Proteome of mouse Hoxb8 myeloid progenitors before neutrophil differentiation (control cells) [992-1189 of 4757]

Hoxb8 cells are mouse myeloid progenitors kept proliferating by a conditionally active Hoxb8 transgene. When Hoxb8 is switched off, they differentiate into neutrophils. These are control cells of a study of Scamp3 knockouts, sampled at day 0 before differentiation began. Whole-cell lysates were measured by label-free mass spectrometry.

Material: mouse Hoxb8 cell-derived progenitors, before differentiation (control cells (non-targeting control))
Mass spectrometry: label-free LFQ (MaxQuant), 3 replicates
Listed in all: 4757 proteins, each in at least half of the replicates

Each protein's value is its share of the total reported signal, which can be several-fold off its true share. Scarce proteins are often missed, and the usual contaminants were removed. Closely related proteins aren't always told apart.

992. Dpm1, Dolichol-phosphate mannosyltransferase subunit 1 [180 ppm]
993. Esyt1, Extended synaptotagmin-1 [180 ppm]
994. Dkc1, H/ACA ribonucleoprotein complex subunit DKC1 [180 ppm]
995. Tpp2, Tripeptidyl-peptidase 2 [180 ppm]
996. Snrpn/Snrpb, Small nuclear ribonucleoprotein-associated protein N [180 ppm]
997. Hnrnpr, Heterogeneous nuclear ribonucleoprotein Q [180 ppm]
998. Mgl2, Macrophage galactose N-acetyl-galactosamine specific lectin 2 [180 ppm]
999. Magohb/Magoh, Protein mago nashi homolog 2 [180 ppm]
1000. Parn, Poly(A)-specific ribonuclease PARN [180 ppm]
1001. Mtdh, Protein LYRIC [180 ppm]
1002. Pitrm1, Presequence protease, mitochondrial [180 ppm]
1003. Rac1/Rac3, Ras-related C3 botulinum toxin substrate 1 [180 ppm]
1004. Usp14, Ubiquitin carboxyl-terminal hydrolase 14 [180 ppm]
1005. Slirp, SRA stem-loop-interacting RNA-binding protein, mitochondrial [180 ppm]
1006. Gcn1, Stalled ribosome sensor GCN1 [180 ppm]
1007. Tomm5, Mitochondrial import receptor subunit TOM5 homolog [180 ppm]
1008. Ndufs4, NADH dehydrogenase [ubiquinone] iron-sulfur protein 4, mitochondrial [180 ppm]
1009. Mri1, Methylthioribose-1-phosphate isomerase [180 ppm]
1010. Ppp1r14b, Protein phosphatase 1 regulatory subunit 14B [180 ppm]
1011. Csrp1, Cysteine and glycine-rich protein 1 [180 ppm]
1012. Hp1bp3, Heterochromatin protein 1-binding protein 3 [180 ppm]
1013. Hnrnpul2, Heterogeneous nuclear ribonucleoprotein U-like protein 2 [180 ppm]
1014. Mrpl13, Large ribosomal subunit protein uL13m [180 ppm]
1015. Glrx5, Glutaredoxin-related protein 5, mitochondrial [180 ppm]
1016. Arcn1, Coatomer subunit delta [180 ppm]
1017. Lars1, Leucine--tRNA ligase, cytoplasmic [180 ppm]
1018. Etv6, Transcription factor ETV6 [180 ppm]
1019. Etf1, Eukaryotic peptide chain release factor subunit 1 [180 ppm]
1020. Idh3g, Isocitrate dehydrogenase [NAD] subunit gamma 1, mitochondrial [180 ppm]
1021. Nampt, Nicotinamide phosphoribosyltransferase [180 ppm]
1022. Xrn2, 5'-3' exoribonuclease 2 [180 ppm]
1023. Pitpna, Phosphatidylinositol transfer protein alpha isoform [180 ppm]
1024. Abcf2, ATP-binding cassette sub-family F member 2 [180 ppm]
1025. Gars1, Glycine--tRNA ligase [180 ppm]
1026. Mta1, Metastasis-associated protein MTA1 [170 ppm]
1027. Gpd2, Glycerol-3-phosphate dehydrogenase, mitochondrial [170 ppm]
1028. Rae1, mRNA export factor [170 ppm]
1029. Sucla2, Succinate--CoA ligase [ADP-forming] subunit beta, mitochondrial [170 ppm]
1030. Prcp, Lysosomal Pro-X carboxypeptidase [170 ppm]
1031. Btf3l4, Transcription factor BTF3 homolog 4 [170 ppm]
1032. Vrk1, Serine/threonine-protein kinase VRK1 [170 ppm]
1033. Dapp1, Dual adapter for phosphotyrosine and 3-phosphotyrosine and 3-phosphoinositide [170 ppm]
1034. Ufm1, Ubiquitin-fold modifier 1 [170 ppm]
1035. Pabpc4, Polyadenylate-binding protein [170 ppm]
1036. Pspc1, Paraspeckle component 1 [170 ppm]
1037. Pfas, Phosphoribosylformylglycinamidine synthase [170 ppm]
1038. Smarca4, SWI/SNF-related matrix-associated actin-dependent regulator of chromatin subfamily A member 4 [170 ppm]
1039. Snrpa, U1 small nuclear ribonucleoprotein A [170 ppm]
1040. Prpf31, U4/U6 small nuclear ribonucleoprotein Prp31 [170 ppm]
1041. Blmh, Bleomycin hydrolase [170 ppm]
1042. Actr1a, Alpha-centractin [170 ppm]
1043. Sars1, Serine--tRNA ligase, cytoplasmic [170 ppm]
1044. Mob1a/Mob1b, MOB kinase activator 1A [170 ppm]
1045. Txnrd1, Thioredoxin reductase 1, cytoplasmic [170 ppm]
1046. Rps6ka1, Ribosomal protein S6 kinase alpha-1 [170 ppm]
1047. Stam, Signal transducing adapter molecule 1 [170 ppm]
1048. Ogfr, Opioid growth factor receptor [170 ppm]
1049. Mtch2, Mitochondrial carrier homolog 2 [170 ppm]
1050. Psip1, PC4 and SFRS1-interacting protein [170 ppm]
1051. Cbfa2t3, Protein CBFA2T3 [170 ppm]
1052. Gpd1l, Glycerol-3-phosphate dehydrogenase 1-like protein [170 ppm]
1053. Atp5f1e, ATP synthase F(1) complex subunit epsilon, mitochondrial [170 ppm]
1054. Cdv3, Protein CDV3 [170 ppm]
1055. Pum3, Pumilio homolog 3 [170 ppm]
1056. Lsm4, U6 snRNA-associated Sm-like protein LSm4 [170 ppm]
1057. Pdha1, Pyruvate dehydrogenase E1 component subunit alpha, somatic form, mitochondrial [170 ppm]
1058. Bin2, Bridging integrator 2 [170 ppm]
1059. Itpa, Inosine triphosphate pyrophosphatase [170 ppm]
1060. Ptrh2, Peptidyl-tRNA hydrolase 2, mitochondrial [170 ppm]
1061. Cers6, Ceramide synthase 6 [170 ppm]
1062. Tmed5, Transmembrane emp24 domain-containing protein 5 [170 ppm]
1063. Utp20, Small subunit processome component 20 homolog [170 ppm]
1064. Sap18, Histone deacetylase complex subunit SAP18 [170 ppm]
1065. Tap2, Antigen peptide transporter 2 [170 ppm]
1066. Ndufc2, NADH dehydrogenase [ubiquinone] 1 subunit C2 [170 ppm]
1067. Ppm1g, Protein phosphatase 1G [170 ppm]
1068. Purb, Transcriptional regulator protein Pur-beta [170 ppm]
1069. F13a1, Coagulation factor XIII A chain [170 ppm]
1070. Uhrf1, E3 ubiquitin-protein ligase UHRF1 [170 ppm]
1071. Apbb1ip, Amyloid beta A4 precursor protein-binding family B member 1-interacting protein [170 ppm]
1072. Wdr77, Methylosome protein WDR77 [170 ppm]
1073. Fth1, Ferritin heavy chain [170 ppm]
1074. Vps18, Vacuolar protein sorting-associated protein 18 homolog [170 ppm]
1075. Cstb, Cystatin-B [170 ppm]
1076. Suclg2, Succinate--CoA ligase [GDP-forming] subunit beta, mitochondrial [170 ppm]
1077. Reep5, Receptor expression-enhancing protein 5 [170 ppm]
1078. Lypla1, Acyl-protein thioesterase 1 [170 ppm]
1079. Slc39a10, Zinc transporter ZIP10 [170 ppm]
1080. Psap, Prosaposin [170 ppm]
1081. Slc16a1, Monocarboxylate transporter 1 [170 ppm]
1082. Ppp1r7, Protein phosphatase 1 regulatory subunit 7 [170 ppm]
1083. Rdx, Radixin [170 ppm]
1084. Kcnab2, Voltage-gated potassium channel subunit beta-2 [160 ppm]
1085. Dtymk, Thymidylate kinase [160 ppm]
1086. Lnpep, Leucyl-cystinyl aminopeptidase [160 ppm]
1087. Shank3, SH3 and multiple ankyrin repeat domains protein 3 [160 ppm]
1088. Smarce1, SWI/SNF-related matrix-associated actin-dependent regulator of chromatin subfamily E member 1 [160 ppm]
1089. Hibch, 3-hydroxyisobutyryl-CoA hydrolase, mitochondrial [160 ppm]
1090. Hcls1, Hematopoietic lineage cell-specific protein [160 ppm]
1091. Pdcd5, Programmed cell death protein 5 [160 ppm]
1092. Tmed7, Transmembrane emp24 domain-containing protein 7 [160 ppm]
1093. Tomm70, Mitochondrial import receptor subunit TOM70 [160 ppm]
1094. Hnrnpll, Heterogeneous nuclear ribonucleoprotein L-like [160 ppm]
1095. Tns3, Tensin-3 [160 ppm]
1096. Calu, Calumenin [160 ppm]
1097. Mydgf, Myeloid-derived growth factor [160 ppm]
1098. Skic8, Superkiller complex protein 8 [160 ppm]
1099. Stk4, Serine/threonine-protein kinase 4 [160 ppm]
1100. Plaa, Phospholipase A-2-activating protein [160 ppm]
1101. Ide, Insulin-degrading enzyme [160 ppm]
1102. Mta2, Metastasis-associated protein MTA2 [160 ppm]
1103. Ttn, Titin [160 ppm]
1104. Vamp3, Vesicle-associated membrane protein 3 [160 ppm]
1105. Qki, KH domain-containing RNA-binding protein QKI [160 ppm]
1106. Nup62, Nuclear pore glycoprotein p62 [160 ppm]
1107. Pelo, Protein pelota homolog [160 ppm]
1108. Pgrmc1, Membrane-associated progesterone receptor component 1 [160 ppm]
1109. Crlf3, Cytokine receptor-like factor 3 [160 ppm]
1110. Ddx42, ATP-dependent RNA helicase DDX42 [160 ppm]
1111. Snrpc, U1 small nuclear ribonucleoprotein C [160 ppm]
1112. Ezh2, Histone-lysine N-methyltransferase EZH2 [160 ppm]
1113. Ddb1, DNA damage-binding protein 1 [160 ppm]
1114. Ndufa9, NADH dehydrogenase [ubiquinone] 1 alpha subcomplex subunit 9, mitochondrial [160 ppm]
1115. Trp53i11, Tumor protein p53-inducible protein 11 [160 ppm]
1116. Psmd8, 26S proteasome non-ATPase regulatory subunit 8 [160 ppm]
1117. Naxe, NAD(P)H-hydrate epimerase [160 ppm]
1118. Pgm2, Phosphopentomutase [160 ppm]
1119. Coro7, Coronin-7 [160 ppm]
1120. Ndufs1, NADH-ubiquinone oxidoreductase 75 kDa subunit, mitochondrial [160 ppm]
1121. Sh3bgrl, Adapter Sh3bgrl [160 ppm]
1122. Nup54, Nuclear pore complex protein Nup54 [160 ppm]
1123. Dnm2, Dynamin-2 [160 ppm]
1124. Ehd4, EH domain-containing protein 4 [160 ppm]
1125. Tor1aip1, Torsin-1A-interacting protein 1 [160 ppm]
1126. Pfdn1, Prefoldin subunit 1 [160 ppm]
1127. Copa, Coatomer subunit alpha [160 ppm]
1128. Sugt1, Protein SGT1 homolog [150 ppm]
1129. Smap, Small acidic protein [150 ppm]
1130. Elmo1, Engulfment and cell motility protein 1 [150 ppm]
1131. Krr1, KRR1 small subunit processome component homolog [150 ppm]
1132. Stoml2, Stomatin-like protein 2, mitochondrial [150 ppm]
1133. Spn, Leukosialin [150 ppm]
1134. Dynll2, Dynein light chain 2, cytoplasmic [150 ppm]
1135. Ubxn1, UBX domain-containing protein 1 [150 ppm]
1136. Adam17, Disintegrin and metalloproteinase domain-containing protein 17 [150 ppm]
1137. Aqr, RNA helicase aquarius [150 ppm]
1138. Pcyt1a, Choline-phosphate cytidylyltransferase A [150 ppm]
1139. Sash3, SAM and SH3 domain-containing protein 3 [150 ppm]
1140. Efhd2, EF-hand domain-containing protein D2 [150 ppm]
1141. Sf3a2, Splicing factor 3A subunit 2 [150 ppm]
1142. Atp6v0d1, V-type proton ATPase subunit d 1 [150 ppm]
1143. Psmd14, 26S proteasome non-ATPase regulatory subunit 14 [150 ppm]
1144. Larp1, La-related protein 1 [150 ppm]
1145. Lonp1, Lon protease homolog, mitochondrial [150 ppm]
1146. Stap1, Signal-transducing adaptor protein 1 [150 ppm]
1147. Bcat2, Branched-chain-amino-acid aminotransferase, mitochondrial [150 ppm]
1148. Prpf40a, Pre-mRNA-processing factor 40 homolog A [150 ppm]
1149. Kpna4, Importin subunit alpha-3 [150 ppm]
1150. Hpcal1/Hpca, Hippocalcin-like protein 1 [150 ppm]
1151. Snap23, Synaptosomal-associated protein 23 [150 ppm]
1152. Ctsa, Lysosomal protective protein [150 ppm]
1153. Scp2, Sterol carrier protein 2 [150 ppm]
1154. Pdhx, Pyruvate dehydrogenase protein X component, mitochondrial [150 ppm]
1155. Smc5, Structural maintenance of chromosomes protein 5 [150 ppm]
1156. Me2, NAD-dependent malic enzyme, mitochondrial [150 ppm]
1157. Oxct1, Succinyl-CoA:3-ketoacid coenzyme A transferase 1, mitochondrial [150 ppm]
1158. Nup43, Nucleoporin Nup43 [150 ppm]
1159. Atl3, Atlastin-3 [150 ppm]
1160. Ubqln1, Ubiquilin-1 [150 ppm]
1161. Rrm2, Ribonucleoside-diphosphate reductase subunit M2 [150 ppm]
1162. Rpa1, Replication protein A 70 kDa DNA-binding subunit [150 ppm]
1163. Abcf1, ATP-binding cassette sub-family F member 1 [150 ppm]
1164. Gaa, Lysosomal alpha-glucosidase [150 ppm]
1165. Limd2, LIM domain-containing protein 2 [150 ppm]
1166. Txndc17, Thioredoxin domain-containing protein 17 [150 ppm]
1167. Msh2, DNA mismatch repair protein Msh2 [150 ppm]
1168. Rcn1, Reticulocalbin-1 [150 ppm]
1169. Ccar2, Cell cycle and apoptosis regulator protein 2 [150 ppm]
1170. Poldip3, Polymerase delta-interacting protein 3 [150 ppm]
1171. Naa50, N-alpha-acetyltransferase 50 [150 ppm]
1172. Slc1a5, Neutral amino acid transporter B(0) [150 ppm]
1173. Mad2l1, Mitotic spindle assembly checkpoint protein MAD2A [150 ppm]
1174. Baz1b, Tyrosine-protein kinase BAZ1B [150 ppm]
1175. Dph6, Diphthine--ammonia ligase [150 ppm, found in 2 of 3]
1176. Ppp1cb, Serine/threonine-protein phosphatase PP1-beta catalytic subunit [150 ppm]
1177. Hk1, Hexokinase-1 [150 ppm]
1178. Pla2g4a, Cytosolic phospholipase A2 [150 ppm]
1179. Wdr43, WD repeat-containing protein 43 [150 ppm]
1180. Atp6v1b2, V-type proton ATPase subunit B, brain isoform [150 ppm]
1181. Dnajc9, DnaJ homolog subfamily C member 9 [150 ppm]
1182. Ndufa13, NADH dehydrogenase [ubiquinone] 1 alpha subcomplex subunit 13 [150 ppm]
1183. Lsm2, U6 snRNA-associated Sm-like protein LSm2 [150 ppm]
1184. Bax, Apoptosis regulator BAX [150 ppm]
1185. Pds5b, Sister chromatid cohesion protein PDS5 homolog B [150 ppm]
1186. Drap1, Dr1-associated corepressor [150 ppm]
1187. Polr2a, DNA-directed RNA polymerase II subunit RPB1 [150 ppm]
1188. Nt5dc2, 5'-nucleotidase domain containing 2 [150 ppm]
1189. Nup205, Nucleoporin 205 [150 ppm]